== Uncharacterized protein C9orf85 (C9orf85), Homo sapiens ==

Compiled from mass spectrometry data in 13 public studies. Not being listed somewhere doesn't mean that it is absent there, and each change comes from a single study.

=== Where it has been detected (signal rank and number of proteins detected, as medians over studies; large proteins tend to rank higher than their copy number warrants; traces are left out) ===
  HaCaT cells (Homo sapiens with Human alphaherpesvirus 1); rank 3000 of 5800 (1 study)
  HaCaT cells; rank 3000 of 5800 (1 study)
  induced pluripotent stem cells; rank 4400 of 7900 (1 study)
  OV81.2 cells; rank 4300 of 7200 (1 study)
  Ramos cells; rank 4300 of 6800 (1 study)
  OVCAR-3 cells; rank 4400 of 7300 (1 study)
  OV231 cells; rank 4400 of 7200 (1 study)
  HEK293 cells; rank 4800 of 7700 (1 study)
  SK-MEL-2 cells; rank 5200 of 8000 (1 study)

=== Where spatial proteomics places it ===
  nucleus; NCI-H1568 cells, NCI-H1975 cells, NCI-H2009 cells, NCI-H727 cells
  nucleosol; HCC827 cells, MCF7 cells, NCI-H322 cells

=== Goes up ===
  squamous cell carcinoma vs adenocarcinoma — early-stage non-small cell lung cancer tumours — 1.3x (n=32)
  vvDD-IL15 vaccinia virus infection vs mock — human PANC-1 pancreatic carcinoma cells — 1.6x (n=4)

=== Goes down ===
  serum starvation (0.01% FBS, 1 day) vs complete medium — proliferative early-passage human IMR90 lung fibroblasts — quantified only in untreated (n=3)
  Ngn2-induced neurons (18 days) vs hiPSCs — human hiPSC-derived Ngn2-induced neurons vs human hiPSCs — 4x (n=2)
  2% DMSO vs N2B27 medium without DMSO — human naive pluripotent stem cells differentiated in 2D culture toward trophectoderm — 1.6x

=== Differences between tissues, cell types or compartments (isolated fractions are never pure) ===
  membrane/organelle fraction vs cytosol, resting cells — Homo sapiens CD4+ T cells — 1.8x lower (n=3)